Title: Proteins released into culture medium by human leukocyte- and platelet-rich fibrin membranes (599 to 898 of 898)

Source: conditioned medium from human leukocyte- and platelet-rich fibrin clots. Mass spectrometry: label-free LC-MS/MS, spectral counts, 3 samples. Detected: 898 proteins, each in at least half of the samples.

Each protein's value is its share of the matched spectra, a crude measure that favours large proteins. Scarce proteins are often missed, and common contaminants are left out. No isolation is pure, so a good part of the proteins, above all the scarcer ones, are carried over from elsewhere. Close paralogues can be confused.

Rank	Gene	Accession	Protein	Abundance (ppm)	Seen in
599	NAPRT	Q6XQN6	Nicotinate phosphoribosyltransferase	160	2/3
600	PPP1R14A	Q96A00	Protein phosphatase 1 regulatory subunit 14A	150	3/3
601	PDLIM7	Q9NR12	PDZ and LIM domain protein 7	150	3/3
602	SET	Q01105	Protein SET	150	3/3
603	CTSS	P25774	Cathepsin S	150	3/3
604	NME1	P15531	Nucleoside diphosphate kinase A	150	3/3
605	NEDD8	Q15843	Ubiquitin-like protein NEDD8	150	3/3
606	DAG1	Q14118	Dystroglycan 1	150	2/3
607	NSFL1C	Q9UNZ2	NSFL1 cofactor p47	150	2/3
608	ADSS2	P30520	Adenylosuccinate synthetase isozyme 2	150	2/3
609	CLTB	P09497	Clathrin light chain B	150	3/3
610	NUDC	Q9Y266	Nuclear migration protein nudC	150	3/3
611	AKR1A1	P14550	Aldo-keto reductase family 1 member A1	150	2/3
612	HSPB1	P04792	Heat shock protein beta-1	150	2/3
613	AZU1	P20160	Azurocidin	150	2/3
614	TPM1	P09493	Tropomyosin alpha-1 chain	150	2/3
615	MSRA	Q9UJ68	Mitochondrial peptide methionine sulfoxide reductase	150	2/3
616	ESYT1	Q9BSJ8	Extended synaptotagmin-1	150	2/3
617	DYNLL2	Q96FJ2	Dynein light chain 2, cytoplasmic	150	2/3
618	RHOA	P61586	Transforming protein RhoA	150	2/3
619	RNASE3	P12724	Eosinophil cationic protein	150	2/3
620	AP3B1	O00203	AP-3 complex subunit beta-1	150	2/3
621	IGHV2-26	A0A0B4J1V2	Immunoglobulin heavy variable 2-26	150	3/3
622	IGKV1-27	A0A075B6S5	Immunoglobulin kappa variable 1-27	150	2/3
623	IGHV3-64D	A0A0J9YX35	Immunoglobulin heavy variable 3-64D	150	2/3
624	ARHGAP45	Q92619	Rho GTPase-activating protein 45	150	2/3
625	OIT3	Q8WWZ8	Oncoprotein-induced transcript 3 protein	150	2/3
626	PITHD1	Q9GZP4	PITH domain-containing protein 1	140	2/3
627	TBCA	O75347	Tubulin-specific chaperone A	140	2/3
628	VAPA	Q9P0L0	Vesicle-associated membrane protein-associated protein A	140	2/3
629	DBH	P09172	Dopamine beta-hydroxylase	140	2/3
630	GNG11	P61952	Guanine nucleotide-binding protein G(I)/G(S)/G(O) subunit gamma-11	140	3/3
631	VAT1	Q99536	Synaptic vesicle membrane protein VAT-1 homolog	140	2/3
632	ILF3	Q12906	Interleukin enhancer-binding factor 3	140	2/3
633	SCARF1	Q14162	Scavenger receptor class F member 1	140	3/3
634	COPA	P53621	Coatomer subunit alpha	140	3/3
635	WARS1	P23381	Tryptophan--tRNA ligase, cytoplasmic	140	2/3
636	RPN2	P04844	Dolichyl-diphosphooligosaccharide--protein glycosyltransferase subunit 2	140	2/3
637	CFHR2	P36980	Complement factor H-related protein 2	130	3/3
638	HMGB1	P09429	High mobility group protein B1	130	3/3
639	SNCA	P37840	Alpha-synuclein	130	2/3
640	SDCBP	O00560	Syntenin-1	130	2/3
641	MAPK1	P28482	Mitogen-activated protein kinase 1	130	2/3
642	CPNE3	O75131	Copine-3	130	2/3
643	IGHV5-51	A0A0C4DH38	Immunoglobulin heavy variable 5-51	130	2/3
644	HSPG2	P98160	Basement membrane-specific heparan sulfate proteoglycan core protein	130	3/3
645	CCL5	P13501	C-C motif chemokine 5	130	3/3
646	IGHV1-18	A0A0C4DH31	Immunoglobulin heavy variable 1-18	130	2/3
647	HNRNPA1	P09651	Heterogeneous nuclear ribonucleoprotein A1	130	2/3
648	MPIG6B	O95866	Megakaryocyte and platelet inhibitory receptor G6b	130	2/3
649	CORO1B	Q9BR76	Coronin-1B	130	2/3
650	UBE2D2	P62837	Ubiquitin-conjugating enzyme E2 D2	130	2/3
651	TOLLIP	Q9H0E2	Toll-interacting protein	130	2/3
652	TCN1	P20061	Transcobalamin-1	130	2/3
653	TUBB	P07437	Tubulin beta chain	130	2/3
654	ANXA7	P20073	Annexin A7	130	2/3
655	BLVRB	P30043	Flavin reductase (NADPH)	130	2/3
656	PLTP	P55058	Phospholipid transfer protein	130	2/3
657	TRIP10	Q15642	Cdc42-interacting protein 4	130	2/3
658	DBN1	Q16643	Drebrin	130	2/3
659	SHBG	P04278	Sex hormone-binding globulin	130	2/3
660	HLA-B	P01889	HLA class I histocompatibility antigen, B alpha chain	130	2/3
661	RAB14	P61106	Ras-related protein Rab-14	130	2/3
662	IGKV3-11	P04433	Immunoglobulin kappa variable 3-11	130	2/3
663	ANG	P03950	Angiogenin	130	2/3
664	CDH5	P33151	Cadherin-5	130	2/3
665	H1-5	P16401	Histone H1.5	130	2/3
666	IGFBP3	P17936	Insulin-like growth factor-binding protein 3	130	2/3
667	HNRNPK	P61978	Heterogeneous nuclear ribonucleoprotein K	130	2/3
668	RNASE1	P07998	Ribonuclease pancreatic	120	2/3
669	F9	P00740	Coagulation factor IX	120	2/3
670	FTH1	P02794	Ferritin heavy chain	120	3/3
671	FIS1	Q9Y3D6	Mitochondrial fission 1 protein	120	3/3
672	SNRPD3	P62318	Small nuclear ribonucleoprotein Sm D3	120	3/3
673	IGHV3-73	A0A0B4J1V6	Immunoglobulin heavy variable 3-73	120	3/3
674	PSMB8	P28062	Proteasome subunit beta type-8	120	3/3
675	ANPEP	P15144	Aminopeptidase N	120	3/3
676	TXN2	Q99757	Thioredoxin, mitochondrial	120	3/3
677	DCN	P07585	Decorin	120	2/3
678	THBS2	P35442	Thrombospondin-2	120	2/3
679	PSTPIP2	Q9H939	Proline-serine-threonine phosphatase-interacting protein 2	120	3/3
680	TSG101	Q99816	Tumor susceptibility gene 101 protein	120	3/3
681	CHORDC1	Q9UHD1	Cysteine and histidine-rich domain-containing protein 1	120	3/3
682	TSPAN14	Q8NG11	Tetraspanin-14	120	3/3
683	TSN	Q15631	Translin	120	3/3
684	PSMB3	P49720	Proteasome subunit beta type-3	120	3/3
685	PSMB6	P28072	Proteasome subunit beta type-6	120	3/3
686	TGFB1I1	O43294	Transforming growth factor beta-1-induced transcript 1 protein	120	3/3
687	GUSB	P08236	Beta-glucuronidase	120	3/3
688	PICALM	Q13492	Phosphatidylinositol-binding clathrin assembly protein	110	2/3
689	RNASE2	P10153	Non-secretory ribonuclease	110	2/3
690	PDCD10	Q9BUL8	Programmed cell death protein 10	110	2/3
691	BAX	Q07812	Apoptosis regulator BAX	110	2/3
692	CTSZ	Q9UBR2	Cathepsin Z	110	3/3
693	CZIB	Q9NWV4	CXXC motif containing zinc binding protein	110	2/3
694	COPG1	Q9Y678	Coatomer subunit gamma-1	110	2/3
695	PAFAH1B2	P68402	Platelet-activating factor acetylhydrolase IB subunit alpha2	110	2/3
696	LYN	P07948	Tyrosine-protein kinase Lyn	110	2/3
697	MOB1A	Q9H8S9	MOB kinase activator 1A	110	2/3
698	PPA1	Q15181	Inorganic pyrophosphatase	110	2/3
699	NUCB2	P80303	Nucleobindin-2	110	2/3
700	APEX1	P27695	DNA repair nuclease/redox regulator APEX1	110	2/3
701	MIF	P14174	Macrophage migration inhibitory factor	110	2/3
702	UBA1	P22314	Ubiquitin-like modifier-activating enzyme 1	110	2/3
703	EGF	P01133	Pro-epidermal growth factor	110	2/3
704	ANP32B	Q92688	Acidic leucine-rich nuclear phosphoprotein 32 family member B	110	2/3
705	FASN	P49327	Fatty acid synthase	110	2/3
706	GYG1	P46976	Glycogenin-1	110	2/3
707	PRG2	P13727	Bone marrow proteoglycan	110	2/3
708	PEPD	P12955	Xaa-Pro dipeptidase	110	2/3
709	UBQLN1	Q9UMX0	Ubiquilin-1	110	2/3
710	SLC4A1	P02730	Band 3 anion transport protein	110	2/3
711	IGLV3-21	P80748	Immunoglobulin lambda variable 3-21	110	2/3
712	DSTN	P60981	Destrin	110	2/3
713	UBE2K	P61086	Ubiquitin-conjugating enzyme E2 K	110	2/3
714	SEC22B	O75396	Vesicle-trafficking protein SEC22b	110	2/3
715	C1RL	Q9NZP8	Complement C1r subcomponent-like protein	110	2/3
716	NPM1	P06748	Nucleophosmin	110	2/3
717	COMP	P49747	Cartilage oligomeric matrix protein	110	2/3
718	CD93	Q9NPY3	Complement component C1q receptor	100	2/3
719	PLXNB2	O15031	Plexin-B2	100	2/3
720	CDH11	P55287	Cadherin-11	100	2/3
721	COL11A1	P12107	Collagen alpha-1(XI) chain	100	2/3
722	FBN1	P35555	Fibrillin-1	100	2/3
723	CASP3	P42574	Caspase-3	100	3/3
724	ICAM3	P32942	Intercellular adhesion molecule 3	100	3/3
725	SUGT1	Q9Y2Z0	Protein SGT1 homolog	100	3/3
726	CD40	P25942	Tumor necrosis factor receptor superfamily member 5	100	3/3
727	MTAP	Q13126	S-methyl-5'-thioadenosine phosphorylase	100	3/3
728	VTA1	Q9NP79	Vacuolar protein sorting-associated protein VTA1 homolog	100	3/3
729	FTL	P02792	Ferritin light chain	100	3/3
730	PSMB9	P28065	Proteasome subunit beta type-9	98	2/3
731	SNRPA	P09012	U1 small nuclear ribonucleoprotein A	98	2/3
732	LAMP2	P13473	Lysosome-associated membrane glycoprotein 2	97	3/3
733	CTBS	Q01459	Di-N-acetylchitobiase	97	3/3
734	TSPAN9	O75954	Tetraspanin-9	97	3/3
735	IGHV3-38	A0A0C4DH36	Probable non-functional immunoglobulin heavy variable 3-38	95	2/3
736	YKT6	O15498	Synaptobrevin homolog YKT6	95	2/3
737	TACC1	O75410	Transforming acidic coiled-coil-containing protein 1	95	2/3
738	IGLV8-61	A0A075B6I0	Immunoglobulin lambda variable 8-61	95	2/3
739	ALDOC	P09972	Fructose-bisphosphate aldolase C	95	2/3
740	EIF4A1	P60842	Eukaryotic initiation factor 4A-I	95	2/3
741	BLVRA	P53004	Biliverdin reductase A	95	2/3
742	NHLRC2	Q8NBF2	NHL repeat-containing protein 2	95	2/3
743	HACD3	Q9P035	Very-long-chain (3R)-3-hydroxyacyl-CoA dehydratase 3	95	2/3
744	IL6ST	P40189	Interleukin-6 receptor subunit beta	95	2/3
745	GABARAPL2	P60520	Gamma-aminobutyric acid receptor-associated protein-like 2	95	2/3
746	CD226	Q15762	CD226 antigen	95	2/3
747	IGHV2-5	P01817	Immunoglobulin heavy variable 2-5	95	2/3
748	PPP3CA	Q08209	Protein phosphatase 3 catalytic subunit alpha	95	2/3
749	TXNDC12	O95881	Thioredoxin domain-containing protein 12	94	2/3
750	DPP7	Q9UHL4	Dipeptidyl peptidase 2	92	2/3
751	PDE5A	O76074	cGMP-specific 3',5'-cyclic phosphodiesterase	92	2/3
752	MIEN1	Q9BRT3	Migration and invasion enhancer 1	92	2/3
753	IGHV4-4	A0A075B6R2	Immunoglobulin heavy variable 4-4	92	2/3
754	WDR44	Q5JSH3	WD repeat-containing protein 44	92	2/3
755	LPA	P08519	Apolipoprotein(a)	92	2/3
756	OXSR1	O95747	Serine/threonine-protein kinase OSR1	92	2/3
757	ROCK2	O75116	Rho-associated protein kinase 2	92	2/3
758	GRAP2	O75791	GRB2-related adapter protein 2	92	2/3
759	SRGN	P10124	Serglycin	92	2/3
760	IST1	P53990	IST1 homolog	92	2/3
761	RPIA	P49247	Ribose-5-phosphate isomerase	92	2/3
762	PCSK6	P29122	Proprotein convertase subtilisin/kexin type 6	92	2/3
763	COX6B1	P14854	Cytochrome c oxidase subunit 6B1	92	2/3
764	MYCBP	Q99417	c-Myc-binding protein	92	2/3
765	PROC	P04070	Vitamin K-dependent protein C	89	2/3
766	ST13P4	Q8IZP2	Putative protein FAM10A4	89	2/3
767	MGLL	Q99685	Monoglyceride lipase	89	2/3
768	IGHV3-33	P01772	Immunoglobulin heavy variable 3-33	89	2/3
769	LAMA4	Q16363	Laminin subunit alpha-4	89	2/3
770	LCAT	P04180	Phosphatidylcholine-sterol acyltransferase	89	2/3
771	CLIP1	P30622	CAP-Gly domain-containing linker protein 1	89	2/3
772	DDAH2	O95865	Putative hydrolase DDAH2	82	2/3
773	EEA1	Q15075	Early endosome antigen 1	82	2/3
774	RUFY1	Q96T51	RUN and FYVE domain-containing protein 1	80	3/3
775	CNPY3	Q9BT09	Protein canopy homolog 3	80	3/3
776	STK26	Q9P289	Serine/threonine-protein kinase 26	80	3/3
777	ASAP1	Q9ULH1	Arf-GAP with SH3 domain, ANK repeat and PH domain-containing protein 1	80	3/3
778	GLUD1	P00367	Glutamate dehydrogenase 1, mitochondrial	80	3/3
779	PITPNA	Q00169	Phosphatidylinositol transfer protein alpha isoform	80	3/3
780	RPS12	P25398	Small ribosomal subunit protein eS12	80	3/3
781	XRCC6	P12956	X-ray repair cross-complementing protein 6	80	3/3
782	AHSA1	O95433	Activator of 90 kDa heat shock protein ATPase homolog 1	80	3/3
783	RAD23A	P54725	UV excision repair protein RAD23 homolog A	80	3/3
784	VWA5A	O00534	von Willebrand factor A domain-containing protein 5A	80	3/3
785	CAND1	Q86VP6	Cullin-associated NEDD8-dissociated protein 1	78	2/3
786	PSMD10	O75832	26S proteasome non-ATPase regulatory subunit 10	78	2/3
787	MDH2	P40926	Malate dehydrogenase, mitochondrial	78	2/3
788	TMPO	P42166	Lamina-associated polypeptide 2, isoform alpha	78	2/3
789	TTN	Q8WZ42	Titin	78	2/3
790	PLS3	P13797	Plastin-3	78	2/3
791	MAN2B1	O00754	Lysosomal alpha-mannosidase	77	2/3
792	UBE2J1	Q9Y385	Ubiquitin-conjugating enzyme E2 J1	77	2/3
793	FLNB	O75369	Filamin-B	77	2/3
794	PMFBP1	Q8TBY8	Polyamine-modulated factor 1-binding protein 1	77	2/3
795	IGHV2-70D	A0A0C4DH43	Immunoglobulin heavy variable 2-70D	77	2/3
796	STAM	Q92783	Signal transducing adapter molecule 1	75	2/3
797	RPE	Q96AT9	Ribulose-phosphate 3-epimerase	75	2/3
798	CDV3	Q9UKY7	Protein CDV3 homolog	75	2/3
799	IFI30	P13284	Gamma-interferon-inducible lysosomal thiol reductase	75	2/3
800	NAPA	P54920	Alpha-soluble NSF attachment protein	75	2/3
801	APOC4	P55056	Apolipoprotein C-IV	75	2/3
802	NAP1L1	P55209	Nucleosome assembly protein 1-like 1	75	2/3
803	COPZ1	P61923	Coatomer subunit zeta-1	75	2/3
804	PTPN11	Q06124	Tyrosine-protein phosphatase non-receptor type 11	75	2/3
805	DMTN	Q08495	Dematin	75	2/3
806	TOM1L2	Q6ZVM7	TOM1-like protein 2	75	2/3
807	MDP1	Q86V88	Magnesium-dependent phosphatase 1	75	2/3
808	LAMTOR3	Q9UHA4	Ragulator complex protein LAMTOR3	75	2/3
809	RTN4	Q9NQC3	Reticulon-4	75	2/3
810	STX12	Q86Y82	Syntaxin-12	75	2/3
811	ANGPTL6	Q8NI99	Angiopoietin-related protein 6	75	2/3
812	WIPF1	O43516	WAS/WASL-interacting protein family member 1	75	2/3
813	TFG	Q92734	Protein TFG	75	2/3
814	EEF1D	P29692	Elongation factor 1-delta	75	2/3
815	LAMTOR5	O43504	Ragulator complex protein LAMTOR5	75	2/3
816	PSMB4	P28070	Proteasome subunit beta type-4	75	2/3
817	RGS18	Q9NS28	Regulator of G-protein signaling 18	75	2/3
818	HEBP1	Q9NRV9	Heme-binding protein 1	75	2/3
819	TBCB	Q99426	Tubulin-folding cofactor B	75	2/3
820	AIF1	P55008	Allograft inflammatory factor 1	75	2/3
821	NSF	P46459	Vesicle-fusing ATPase	75	2/3
822	IMPA1	P29218	Inositol monophosphatase 1	75	2/3
823	GRN	P28799	Progranulin	75	2/3
824	ITSN2	Q9NZM3	Intersectin-2	75	2/3
825	IGHV3-13	P01766	Immunoglobulin heavy variable 3-13	75	2/3
826	CTSA	P10619	Lysosomal protective protein	75	2/3
827	EZR	P15311	Ezrin	75	2/3
828	IGLV2-11	P01706	Immunoglobulin lambda variable 2-11	75	2/3
829	IL1RN	P18510	Interleukin-1 receptor antagonist protein	72	2/3
830	PDCD6	O75340	Programmed cell death protein 6	72	2/3
831	CFHR5	Q9BXR6	Complement factor H-related protein 5	72	2/3
832	DAPP1	Q9UN19	Dual adapter for phosphotyrosine and 3-phosphotyrosine and 3-phosphoinositide	72	2/3
833	IGKV1D-16	P01601	Immunoglobulin kappa variable 1D-16	72	2/3
834	MASP2	O00187	Mannan-binding lectin serine protease 2	72	2/3
835	GP9	P14770	Platelet glycoprotein IX	72	2/3
836	MAVS	Q7Z434	Mitochondrial antiviral-signaling protein	72	2/3
837	VAMP7	P51809	Vesicle-associated membrane protein 7	72	2/3
838	DCTD	P32321	Deoxycytidylate deaminase	72	2/3
839	CASS4	Q9NQ75	Cas scaffolding protein family member 4	72	2/3
840	NUDT5	Q9UKK9	ADP-sugar pyrophosphatase	57	2/3
841	PSMB10	P40306	Proteasome subunit beta type-10	57	2/3
842	ECE1	P42892	Endothelin-converting enzyme 1	57	2/3
843	QARS1	P47897	Glutamine--tRNA ligase	57	2/3
844	SIRPA	P78324	Tyrosine-protein phosphatase non-receptor type substrate 1	57	2/3
845	KLC1	Q07866	Kinesin light chain 1	57	2/3
846	SEPTIN6	Q14141	Septin-6	57	2/3
847	MAPK14	Q16539	Mitogen-activated protein kinase 14	57	2/3
848	CDC37	Q16543	Hsp90 co-chaperone Cdc37	57	2/3
849	LRRFIP1	Q32MZ4	Leucine-rich repeat flightless-interacting protein 1	57	2/3
850	MPRIP	Q6WCQ1	Myosin phosphatase Rho-interacting protein	57	2/3
851	PPP1R14B	Q96C90	Protein phosphatase 1 regulatory subunit 14B	57	2/3
852	ARHGEF1	Q92888	Rho guanine nucleotide exchange factor 1	57	2/3
853	NECTIN2	Q92692	Nectin-2	57	2/3
854	SEMA4D	Q92854	Semaphorin-4D	57	2/3
855	PAICS	P22234	Bifunctional phosphoribosylaminoimidazole carboxylase/phosphoribosylaminoimidazole succinocarboxamide synthetase	57	2/3
856	ITLN1	Q8WWA0	Intelectin-1	57	2/3
857	LSM5	Q9Y4Y9	U6 snRNA-associated Sm-like protein LSm5	57	2/3
858	PPM1B	O75688	Protein phosphatase 1B	57	2/3
859	GP1BB	P13224	Platelet glycoprotein Ib beta chain	57	2/3
860	CUTA	O60888	Protein CutA	57	2/3
861	IGKV6D-21	A0A0A0MT36	Immunoglobulin kappa variable 6D-21	57	2/3
862	IDH1	O75874	Isocitrate dehydrogenase [NADP] cytoplasmic	57	2/3
863	IGLV3-27	P01718	Immunoglobulin lambda variable 3-27	57	2/3
864	NADK	O95544	NAD kinase	57	2/3
865	SOD2	P04179	Superoxide dismutase [Mn], mitochondrial	57	2/3
866	LY75	O60449	Lymphocyte antigen 75	57	2/3
867	PDGFB	P01127	Platelet-derived growth factor subunit B	57	2/3
868	FCN2	Q15485	Ficolin-2	57	2/3
869	TUBA1B	P68363	Tubulin alpha-1B chain	55	2/3
870	SNAP23	O00161	Synaptosomal-associated protein 23	55	2/3
871	TMEM40	Q8WWA1	Transmembrane protein 40	55	2/3
872	GNB2	P62879	Guanine nucleotide-binding protein G(I)/G(S)/G(T) subunit beta-2	55	2/3
873	ENOPH1	Q9UHY7	Enolase-phosphatase E1	55	2/3
874	IGKV3D-15	A0A087WSY6	Immunoglobulin kappa variable 3D-15	55	2/3
875	TANGO2	Q6ICL3	Transport and Golgi organization protein 2 homolog	55	2/3
876	DBNL	Q9UJU6	Drebrin-like protein	55	2/3
877	VASN	Q6EMK4	Vasorin	55	2/3
878	VPS26B	Q4G0F5	Vacuolar protein sorting-associated protein 26B	55	2/3
879	PACSIN2	Q9UNF0	Protein kinase C and casein kinase substrate in neurons protein 2	55	2/3
880	HLA-C	P10321	HLA class I histocompatibility antigen, C alpha chain	55	2/3
881	CD46	P15529	Membrane cofactor protein	55	2/3
882	PPP1R12A	O14974	Protein phosphatase 1 regulatory subunit 12A	55	2/3
883	CUX1	P39880	Homeobox protein cut-like 1	55	2/3
884	GOT1	P17174	Aspartate aminotransferase, cytoplasmic	55	2/3
885	GM2A	P17900	Ganglioside GM2 activator	55	2/3
886	ACYP2	P14621	Acylphosphatase-2	55	2/3
887	RNASE4	P34096	Ribonuclease 4	55	2/3
888	FDPS	P14324	Farnesyl pyrophosphate synthase	55	2/3
889	BSG	P35613	Basigin	55	2/3
890	BTD	P43251	Biotinidase	55	2/3
891	STMN1	P16949	Stathmin	55	2/3
892	AGFG1	P52594	Arf-GAP domain and FG repeat-containing protein 1	55	2/3
893	CTSC	P53634	Dipeptidyl peptidase 1	55	2/3
894	GLRX3	O76003	Glutaredoxin-3	55	2/3
895	RAB2A	P61019	Ras-related protein Rab-2A	55	2/3
896	UFM1	P61960	Ubiquitin-fold modifier 1	55	2/3
897	NUCB1	Q02818	Nucleobindin-1	55	2/3
898	IGHV3-74	A0A0B4J1X5	Immunoglobulin heavy variable 3-74	55	2/3